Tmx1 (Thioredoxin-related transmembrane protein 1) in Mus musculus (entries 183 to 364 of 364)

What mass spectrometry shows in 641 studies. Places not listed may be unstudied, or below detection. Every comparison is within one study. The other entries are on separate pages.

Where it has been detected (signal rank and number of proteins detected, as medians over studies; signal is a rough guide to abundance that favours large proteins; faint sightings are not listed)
- skeletal muscle fibers; #1100 of 1800 (1 study)
- proximal colon; #2000 of 5900 (1 study)
- activated T cells; #1300 of 2300 (1 study)
- EpH4 cells; #1100 of 1800 (1 study)
- brown adipose tissue; #1800 of 4600 (7 studies, 1100 to 2200)
- distal colon; #2100 of 6000 (1 study)
- pericytes; #1900 of 5000 (1 study)
- 3T3-L1 adipocytes; #1500 of 3000 (1 study)
- liver; #1900 of 5200 (73 studies, middle half 1700 to 2200)
- subcutaneous white adipose tissue; #2100 of 6100 (3 studies, 1800 to 2300)
- thalamus; #2600 of 8800 (1 study)
- glomerulus; #1800 of 4200 (3 studies, 530 to 2200)
- gonadal adipose tissue; #2200 of 6400 (1 study)
- mIMCD-3 cells; #1900 of 4700 (1 study)
- submandibular gland; #1700 of 3900 (1 study)
- forepaw; #1600 of 3500 (1 study)
- forearm bone; #2200 of 6400 (1 study)
- BMA3.1A7 cells; #2100 of 5500 (1 study)
- cortical GFP-negative cells; #1700 of 3900 (2 studies, 1500 to 2000)
- alveolar type 2 cells; #1700 of 3700 (1 study)
- embryo head; #2400 of 7400 (1 study)
- bone marrow pro/pre-B cells; #1800 of 4200 (1 study)
- ileum; #2200 of 6100 (1 study)
- epididymal white adipose tissue; #2200 of 6200 (3 studies, 1700 to 2600)
- Pfa1 embryonic fibroblasts; #1500 of 2800 (1 study)
- visceral adipose tissue; #2300 of 6300 (2 studies, 2200 to 2400)
- neuroblastoma tumor; #2600 of 8200 (2 studies, 1600 to 3600)
- MPC3 cells; #1500 of 2500 (1 study)
- primary hepatocytes; #2000 of 4900 (2 studies, 1800 to 2300)
- brainstem; #2100 of 5000 (2 studies, 1500 to 2600)
- N9 microglia; #2300 of 6300 (1 study)
- monocytic MDSCs; #1300 of 1900 (1 study)
- lymph node T cells; #2500 of 7000 (1 study)
- CLU177 cells; #1900 of 4100 (1 study)
- femur; #2400 of 6200 (1 study)
- AML12 cells; #2200 of 5600 (2 studies, 2100 to 2400)
- heart infarct border zone; #1600 of 2900 (1 study)
- activated B cells; #2700 of 7800 (2 studies, 2600 to 2700)
- cortico-hippocampal neurons; #1900 of 3800 (1 study)
- immortalized bone marrow-derived macrophages; #2300 of 5700 (2 studies, 1700 to 2800)
- gastrocnemius muscle; #1800 of 3400 (5 studies, 1300 to 1800)
- adipose tissue; #2500 of 6500 (1 study)
- prostate; #1700 of 3100 (2 studies, 1500 to 1800)
- fibroblasts; #2400 of 6400 (2 studies, 2400 to 2500)
- alveolar macrophages; #1900 of 4000 (1 study)
- anterior presomitic mesoderm; #2700 of 7500 (1 study)
- lens fiber cells; #1500 of 2300 (1 study)
- soleus muscle; #2200 of 4900 (4 studies, 2100 to 2800)
- hippocampus; #2200 of 5000 (26 studies, middle half 1900 to 2800)
- pre-B cells; #1700 of 3000 (2 studies)
- mesangial cells; #1900 of 3500 (1 study)
- muscle; #1900 of 3500 (2 studies, 1400 to 2300)
- back skin; #1900 of 3600 (1 study)
- cardiac endothelial cells; #1500 of 2100 (1 study)
- spermatogonia; #2500 of 5900 (2 studies, 2300 to 2600)
- posterior presomitic mesoderm; #2700 of 7400 (1 study)
- T-cell blasts; #2100 of 4100 (1 study)
- activated CD4+ T cells; #2200 of 4600 (2 studies)
- pancreatic ductal adenocarcinoma xenograft (Homo sapiens with Mus musculus); #1700 of 2800 (1 study)
- pelvis; #2500 of 6100 (1 study)
- striatum; #2400 of 5400 (6 studies, 2000 to 3800)
- circle of Willis; #2100 of 4000 (1 study)
- skin; #1700 of 2700 (3 studies, 1600 to 1800)
- prefrontal cortex; #2500 of 5600 (4 studies, 2400 to 3200)
- brain; #2600 of 5800 (31 studies, middle half 1700 to 3100)
- somites; #3000 of 7500 (1 study)
- embryonic stem cells; #2500 of 5300 (20 studies, middle half 2200 to 2900)
- reprogrammed hepatocytes; #2200 of 3800 (1 study)
- cecum; #2300 of 4200 (1 study)
- reticulocytes; #1900 of 2700 (1 study)
- calvaria; #2400 of 4600 (1 study)
- diaphragm; #2800 of 6100 (1 study)
- CGR8 cells; #2800 of 6000 (1 study)
- Th2 cells; #3100 of 7200 (2 studies, 1900 to 4400)
- skeletal muscle; #2300 of 3700 (10 studies, middle half 2000 to 2400)
- gastruloids; #2600 of 5000 (1 study)
- cerebral cortex; #2800 of 5800 (10 studies, middle half 2200 to 3100)
- cortical astrocytes; #3000 of 6500 (1 study)
- ML-1 cells; #3300 of 7000 (1 study)
- nucleus accumbens; #2900 of 5400 (1 study)
- oocytes; #2700 of 4700 (2 studies, 2000 to 3500)
- embryo; #3000 of 5400 (2 studies, 2400 to 3500)
- retinal progenitor cells; #2800 of 4700 (1 study)
- cultured hippocampal neurons; #2700 of 4400 (1 study)
- corpus callosum; #3000 of 5100 (2 studies, 2700 to 3200)
- pluripotent stem cells; #3500 of 7000 (1 study)
- cortical neurons (Mus musculus with West Nile virus); #2900 of 4800 (1 study)
- E0771 cells; #3600 of 6000 (1 study)
- mammary xenograft tumor (Homo sapiens with Mus musculus); #4400 of 8100 (1 study)

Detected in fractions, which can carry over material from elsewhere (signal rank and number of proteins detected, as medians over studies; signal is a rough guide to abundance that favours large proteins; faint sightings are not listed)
- mesothelial cells, membranes; #270 of 6000 (1 study)
- dental epithelium, nucleus; #210 of 2000 (1 study)
- small intestinal epithelial cells, membranes; #400 of 6400 (1 study)
- GT1-7 cells, light organelle pellet; #330 of 3500 (1 study)
- bone marrow, membranes; #550 of 8500 (1 study)
- dental epithelium, cytoplasm; #180 of 790 (1 study)
- liver, membranes; #320 of 1700 (1 study)
- brain microvessels, microvascular fragments; #740 of 9100 (1 study)
- GT1-7 cells, mitochondria; #470 of 3400 (1 study)
- J774 macrophages, light membranes; #520 of 3100 (1 study)
- brain, extracellular vesicles; #410 of 1700 (4 studies, 310 to 620)
- frontal cortex, synaptosomes; #560 of 3000 (1 study)
- hepatic stellate cells, membranes; #660 of 3900 (1 study)
- retina outer nuclear layer, outer nuclear layer; #660 of 3200 (1 study)
- retina, membranes; #790 of 4200 (1 study)
- C2C12 cells, cytoplasm; #1100 of 6900 (1 study)
- tail tendon, soluble fraction; #710 of 2600 (1 study)
- embryonic fibroblasts, membranes; #940 of 3700 (1 study)
- brain, synaptoneurosomes; #1000 of 4300 (1 study)
- lung, nuclear extract; #1600 of 7400 (1 study)
- cortical neuron soma, soma; #1600 of 5800 (1 study)
- gonadal white adipocytes, culture medium; #2000 of 6900 (1 study)

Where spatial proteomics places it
- endoplasmic reticulum; cortical neurons, primary neurons, kidney, liver, tibialis anterior muscle
- endoplasmic reticulum and golgi apparatus; E14TG2a cells

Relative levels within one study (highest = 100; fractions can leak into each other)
- lung 100, kidney 64, thymus 58, spleen 44
- lung 100, spleen 100, small intestine 95, bone marrow 93, down to heart 37
- fractions of neural stem cells: nucleus 100, whole 89, cytosol 17
- fractions of 4T1 cells: motile vesicles 100, 2800 g pellet 77, blebbisomes 39, large extracellular vesicles 21, down to small extracellular vesicles 6

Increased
- CD3/CD28 activation for 48 h vs non-stimulated, empty vector — primary CD4+ T cells from mice transduced with an empty vector — 1.5x (n=4)
- CRM12 C. rodentium-attached cells (6 dpi) vs uninfected — EpCAM+ colonic epithelial cells sorted from distal colon of C57BL/6 mice — 1.3x (n=3)
- CYLD-deficient vs wild-type, day 3 of reprogramming — mouse embryonic fibroblasts and early iPSC colonies during reprogramming with Yamanaka factors — 1.8x (n=3)
- serum/LIF steady state vs 2iL ground state — mouse E14Tg2a embryonic stem cells — 1.7x (n=3)
- 2iL to serum/LIF for 1 day vs 2iL — mouse E14Tg2a embryonic stem cells — 2.1x (n=3)
- 2iL to serum/LIF for 7 days vs 2iL — mouse E14Tg2a embryonic stem cells — 2x (n=3)
- 2i + LIF medium vs serum + LIF medium — 46C mouse embryonic stem cells — 1.8x (n=2)
- 120 h vs 0 h — mouse embryonic stem cell-derived gastruloids — 1.8x (n=3)
- day 4 neutrophils vs day 0 progenitors, control cells — neutrophils differentiated from mouse Hoxb8 cells for 4 days vs mouse Hoxb8 cell-derived progenitors, before differentiation — 1.6x (n=3)
- DEN-induced tumor vs saline-treated liver — mitochondria isolated from liver of adult C3H/HeJ mice — 2x (n=8)
- DEN-induced tumor vs nontumor tissue of DEN-treated mice — mitochondria isolated from liver of adult C3H/HeJ mice — 3.1x (n=9)
- SEKI melanoma xenograft cachexia vs tumour-free controls, males — liver of BALB/c nude mice — 1.3x (n=2)
- hepatocyte-specific Atg7 knockout vs control — cytoplasmic fraction of livers from 3-month-old C57BL/6 mice — 2.4x
- hepatocyte Atg7 knockout with p62 S351A vs control — cytoplasmic fraction of livers from 3-month-old C57BL/6 mice — 2.1x
- hepatocyte Atg7 knockout with p62 T352A vs control — cytoplasmic fraction of livers from 3-month-old C57BL/6 mice — 1.8x
- osmotic stress (sucrose 450 mosm/L, 24 h) vs control medium, both mock transfected — mouse embryonic fibroblast (MEF) cells — 1.5x (n=5)
- 8F mini-oocytes (day 21) vs in vivo fully grown oocytes — oocyte-like cells (mini-oocytes) induced in culture from mouse embryonic stem cells vs fully grown oocytes collected from ovaries of mice — 1.7x (n=3)
- E15.5 vs E14 — neocortex lysate of CD-1 mice — 1.7x (n=3)
- zygotene vs leptotene spermatocytes — sorted male germ cells from mouse testis — 2.1x (n=3)

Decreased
- trametinib plus nintedanib (3 days) vs untreated — secreted proteins in concentrated culture supernatant of mouse 9091 pancreatic cancer cells — 5.1x (n=3)
- TLR9 ligand added vs none, in wild-type B cells stimulated with anti-IgM and anti-CD40 — splenic CD23+ B cells from mice, purified and stimulated in vitro — 1.4x (n=4)
- anti-CD40 + IL-4 (40 h) vs naive — B cells purified from lymph nodes of adult C57BL/6 mice — 1.6x (n=3)
- 4 weeks vs 1 week of age — brain of C57BL/6J mice — 1.7x (n=9)
- CD3/CD28 stimulation for 48 h vs not stimulated, Foxk1 knockout — CD8+ T cells from wild-type mice — 1.7x (n=4)
- day 3 vs day 0 of reprogramming, wild-type — mouse embryonic fibroblasts and early iPSC colonies during reprogramming with Yamanaka factors — 2.2x (n=3)
- day 3 vs day 0 of reprogramming, CYLD-deficient — mouse embryonic fibroblasts and early iPSC colonies during reprogramming with Yamanaka factors — 1.5x (n=3)
- cardiac-specific Cox10 knockout vs wild type — heart of young mice — 1.3x (n=5)
- postnatal day 30 vs postnatal day 1, wild type — whole lenses of postnatal day 30 C57BL/6J mice vs whole lenses of postnatal day 1 C57BL/6J mice — 1.6x (n=3)
- old vs young — back skin of mice — 1.9x (n=4)
- smooth muscle-specific LRP1 knockout vs wild type — superior mesenteric artery of 14-week-old mice — 2.3x (n=4)
- high-fat diet in low responders vs control diet — visceral white adipose tissue of adult male C57BL/6 mice — 1.6x (n=6)

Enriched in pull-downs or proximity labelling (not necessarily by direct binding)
- FZD4-BioID pull-down vs GFP-BioID pull-down — streptavidin pull-downs of V5-FZD4-BioID from mouse bEnd.3 brain endothelial cells vs streptavidin pull-downs of GFP-BioID from mouse bEnd.3 brain endothelial cells — 2.6x (n=2)
- CD5-OST pull-down vs wild-type control pull-down, anti-CD3 and anti-CD4 stimulation for 30 s — Strep-Tactin pull-downs from short-term expanded primary CD4+ T cells of mice — quantified only in CD5 30 s (n=3)
- CD5-OST pull-down vs wild-type control pull-down, anti-CD3 and anti-CD4 stimulation for 120 s — Strep-Tactin pull-downs from short-term expanded primary CD4+ T cells of mice — 16x (n=3)
- CD5-OST pull-down vs wild-type control pull-down, pervanadate for 300 s — Strep-Tactin pull-downs from short-term expanded primary CD4+ T cells of mice — 13x (n=3)
- Tim-3-OST pull-down vs wild-type control pull-down, pervanadate for 900 s — Strep-Tactin pull-downs from expanded primary CD4+ T cells of mice — 12x (n=3)
- CD2-OST pull-down vs untagged wild-type control, non-stimulated — Strep-Tactin pull-downs from primary CD4+ T cells of mice — quantified only in CD2-OST unstimulated (n=3)
- CD3ζ-OST pull-down vs untagged control, both stimulated with N4 for 30 s — Strep-Tactin pull-downs from short-term expanded OT-I CD8+ T cells of mice — 4.1x (n=3)
- ATG7(1) pull-down vs empty vector pull-down — anti-FLAG pull-downs from Atg7 knockout mouse embryonic fibroblasts — 2.9x (n=3)
- ATG7(2) pull-down vs empty vector pull-down — anti-FLAG pull-downs from Atg7 knockout mouse embryonic fibroblasts — 2.3x (n=3)
- hydroxylamine-treated vs no-hydroxylamine control, untreated cells — acyl-biotin exchange pull-downs from immortalized mouse bone marrow-derived macrophages — quantified only in untreated HA+ (n=3)
- hydroxylamine-treated vs no-hydroxylamine control, LPS-stimulated cells — acyl-biotin exchange pull-downs from immortalized mouse bone marrow-derived macrophages — quantified only in LPS HA+ (n=3)
- B2 SINE 5' fragment RNA pull-down vs biotin-only pull-down — sciatic nerve axoplasm of mice, pulled down with biotinylated RNA — 3x (n=3)
- B2 SINE 3' fragment RNA pull-down vs biotin-only pull-down — sciatic nerve axoplasm of mice, pulled down with biotinylated RNA — 2.5x (n=3)

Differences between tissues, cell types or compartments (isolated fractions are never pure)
- MoVes vs small EVs — extracellular vesicles from mouse 4T1 breast cancer cells — 19x higher (n=3)
- MoVes vs large EVs — extracellular vesicles from mouse 4T1 breast cancer cells — 4.2x higher (n=3)
- brain capillary fraction vs whole brain lysate — Mus musculus — 1.8x higher (n=4)
- isolated brain endothelial cells vs full brain tissue — Mus musculus — 2.8x higher (n=4)
- GFP-positive interneurons vs GFP-negative cells, both from sham mice — Mus musculus — 1.8x higher (n=6)
- BFP-positive vs reporter-negative cells — FACS-sorted cells from mouse embryonic stem cell-derived gastruloids — 2.2x lower (n=3)
- kidney vs liver, ZT4 — Mus musculus nuclear extract — 1.5x lower (n=3)
- lung vs liver, ZT7 — Mus musculus nuclear extract — 1.9x higher (n=3)
- nucleus vs cytosol — mouse neural stem cells — 4.9x higher (n=4)
- outer nuclear layer vs photoreceptor segments, in control mice — Mus musculus — 1.6x higher (n=6)
- right atrium vs right ventricle — heart tissue of mice — 1.6x lower (n=3)
- TIS vs parental cell lysate — Mus musculus T-cell blasts — 3.1x lower (n=3)

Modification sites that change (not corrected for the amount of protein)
- S223 phosphorylation (Q8VBT0): JAK2 V617F vs wild-type JAK2, both untreated — mouse Ba/F3 pro-B cells expressing JAK2 — 3.1x lower (n=4)
- S245 phosphorylation (Q8VBT0): EPO vs untreated, wild-type JAK2 — mouse Ba/F3 pro-B cells expressing JAK2 — 2.5x higher (n=4)
- S245 phosphorylation (Q8VBT0): quizartinib (24 h) vs untreated — mouse Ba/F3 cells expressing FLT3-ITD with the insertion in the juxtamembrane domain — 1.6x higher (n=4)
- S260 phosphorylation (Q8VBT0): JAK2 V617F vs wild-type JAK2, both untreated — mouse Ba/F3 pro-B cells expressing JAK2 — quantified only in WT untreated (n=4)
- S260 phosphorylation (Q8VBT0): EPO vs untreated, wild-type JAK2 — mouse Ba/F3 pro-B cells expressing JAK2 — quantified only in WT untreated (n=4)
- S263 phosphorylation (Q8VBT0): JAK2 V617F vs wild-type JAK2, both untreated — mouse Ba/F3 pro-B cells expressing JAK2 — 2.9x lower (n=4)
- S263 phosphorylation (Q8VBT0): K3 tauopathy transgenic vs wild type, both vehicle-treated — brain hemispheres of mice — 1.4x higher (n=4)
- S263 phosphorylation (Q8VBT0): high KCl (56 mM, 5 min) vs low KCl (5.6 mM, 5 min) — cultured hippocampal neurons from mouse embryos (DIV21) — 2.4x higher (n=4)
- T277 phosphorylation (Q8VBT0): JAK2 V617F vs wild-type JAK2, both untreated — mouse Ba/F3 pro-B cells expressing JAK2 — 2x lower (n=4)